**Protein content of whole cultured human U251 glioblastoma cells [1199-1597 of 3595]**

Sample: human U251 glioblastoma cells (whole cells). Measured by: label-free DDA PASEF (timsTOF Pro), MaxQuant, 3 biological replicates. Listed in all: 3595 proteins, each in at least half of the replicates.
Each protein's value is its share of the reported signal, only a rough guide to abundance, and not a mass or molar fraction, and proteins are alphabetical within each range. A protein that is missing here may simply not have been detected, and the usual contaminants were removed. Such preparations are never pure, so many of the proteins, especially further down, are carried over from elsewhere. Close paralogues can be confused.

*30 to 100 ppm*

- AACS
- ABCB6
- ABCC1
- ABCD3
- ABCF1
- ABCF2
- ABHD10
- ACAA1
- ACAA2
- ACAD9
- ACADSB
- ACP1
- ACP2
- ACSL3
- ADAM10
- ADGRG1
- AIMP2
- AIP
- AKR1A1
- AKR1B10
- ANKRD17
- ANXA11
- ANXA7
- AP1G1
- AP2A2
- AP2S1
- APEX1
- APLP2
- APPL1
- APRT
- ARFGAP1
- ARHGAP1
- ARHGEF1
- ARL6IP1
- ARL8A
- ARL8B
- ATL3
- ATP5IF1
- ATP6V0A1
- ATP6V0D1
- ATP6V1C1
- BAG6
- BCAM
- BLMH
- BOLA2
- CALCOCO2
- CARM1
- CBFB
- CBR3
- CBX1
- CCAR1
- CCDC6
- CCN2
- CD81
- CD9
- CDK5RAP3
- CHMP4A
- CHORDC1
- CIAPIN1
- CIRBP
- CLPP
- CLUH
- CNDP2
- CNN2
- COMT
- COPG2
- COPS7A
- COX6C
- CPD
- CPNE1
- CPOX
- CPSF1
- CPSF6
- CPSF7
- CRAT
- CRIM1
- CRIP2
- CRKL
- CRYBG1
- CSNK2A1/CSNK2A3
- CSNK2B
- CSRP2
- CSTF1
- CSTF2/CSTF2T
- CTNNA2
- CTSL
- CYB5R1
- CYC1
- DAG1
- DBI
- DCPS
- DCXR
- DDAH1
- DDX23
- DDX27
- DDX39A
- DENR
- DERL1
- DFFA
- DHCR7
- DKC1
- DLG1
- DMD
- DNAJC5
- DNAJC9
- DR1
- DRG1
- DUSP3
- DYNC1LI2
- EBNA1BP2
- ECH1
- ECHDC1
- EDF1
- EHD1
- EIF2AK2
- EIF3K
- EIF3M
- EPHA3
- EPN1
- EPS15L1
- ERBIN
- ERGIC1
- ESD
- ESYT2
- ETHE1
- EXOC3L4
- EXOSC7
- FAM114A1
- FAM3C
- FAM50A/FAM50B
- FHL1
- FLII
- FTO
- FXR2
- GAPVD1
- GATD3
- GFM1
- GIPC1
- GLIPR2
- GMDS
- GNAI1
- GNAS
- GOLGA3
- GOLIM4
- GOPC
- GPX1
- H1-2
- H2AC21
- HCCS
- HDAC1
- HDGFL2
- HGS
- HIBADH
- HLA-E
- HM13
- HMGB3
- HMGN2
- HPCAL1/HPCA
- HPRT1
- HTATSF1
- IDH3G
- IGSF3
- ILVBL
- IMPA1
- IPO9
- ITPA
- KHDRBS3
- KIF23
- KPNA1
- KPNA4
- LACTB
- LAMTOR1
- LAMTOR5
- LAYN
- LDLR
- LETM1
- LIN7C/LIN7A
- LMCD1
- LSM2
- LSM3
- LSM8
- LTA4H
- LUC7L3
- LYPLA1
- M6PR
- MAP7D1
- MAT2B
- MAVS
- MBNL1
- MBOAT7
- ME2
- METAP2
- MMUT
- MOB1A/MOB1B
- MOV10
- MOXD1
- MRC2
- MRPL15
- MRPL19
- MRPL38
- MRPL49
- MRPS22
- MSH6
- MSI2
- MTREX
- MYBBP1A
- MYO1B
- NAE1
- NCAPH
- NCBP1
- NDUFA11
- NDUFA6
- NDUFB10
- NDUFS2
- NENF
- NHERF2
- NIPSNAP2
- NIT2
- NME1
- NPM3
- NRDC
- NRP1
- NSUN2
- NUCKS1
- NUDCD2
- NUDCD3
- NUP107
- NUP133
- NUP214
- NUP43
- NUP54
- NUP88
- NUP98
- NUTF2
- OGFR
- OSBP
- PACSIN2
- PALS2
- PBDC1
- PC
- PCNP
- PDPR
- PDXDC1
- PEA15
- PFAS
- PFDN2
- PFDN4
- PITPNA
- PITRM1
- PLXNB2
- PMPCB
- PNN
- PON2
- POP1
- PPP1R18
- PPP1R9B
- PPP2R2A
- PPP4R1
- PPP5C
- PRNP
- PRPF4
- PRPF40A
- PRPF6
- PRRC1
- PRRC2C
- PSMB8
- PSMD10
- PSMD14
- PSMD9
- PSME2
- PSMF1
- PSPC1
- PTGR1
- PTK7
- PTPA
- PTPN12
- PTRH2
- PURA
- PXDN
- PXN
- PYCR2
- PYGL
- RAB13
- RAB18
- RAB1A
- RAB27A
- RAI14
- RALA
- RANBP3
- RBFOX2/RBFOX1
- RFC4
- RHOC
- RHOG
- RMDN1
- RO60
- RPRD1B
- RRM2
- RSL1D1
- RTF1
- RTRAF
- S100A13
- SACM1L
- SAE1
- SAFB2
- SBDS
- SCAMP2
- SCCPDH
- SDC1
- SDHB
- SEC61A1/SEC61A2
- SEC61B
- SERINC1
- SERPINB6
- SERPINE1
- SERPINE2
- SF3B5
- SH3BGRL3
- SH3BP4
- SH3GL1
- SLC12A2
- SLC12A4
- SLC16A1
- SLC25A10
- SLC25A24
- SLC4A7
- SLC7A5
- SLIRP
- SMARCC2
- SMCHD1
- SMS
- SNAP23
- SNRPE
- SNRPF
- SNX6
- SON
- SORD
- SPPL2A
- SRPRB
- SRSF11
- STAT3
- STK24
- STUB1
- SUCLA2
- SUGT1
- SUMO1/SUMO1P1
- SUPT5H
- SUPT6H
- TACO1
- TAX1BP1
- TAX1BP3
- TBCD
- TBL1XR1
- TBL2
- TCEA1
- TFAM
- TGFBI
- TIMM44
- TIMM8A
- TIMM8B
- TMCO1
- TMED4
- TMEM165
- TMEM33
- TMPO
- TMX3
- TOM1L2
- TOMM20
- TOMM34
- TOMM70
- TOP2A
- TOR1AIP1
- TOR1AIP2
- TP53
- TRIM16/TRIM16L
- TRIM25
- TRIP13
- TSN
- TSPAN3
- TWF1
- UBE2H
- UBE2I
- UBE2K
- UBE2O
- UPP1
- UQCR10
- UQCRQ
- USP7
- VASP
- VBP1
- VPS4A
- VTA1
- WARS1
- WDR44
- XRN2
- YES1
- YKT6
- YTHDF2
- ZMPSTE24
- ZPR1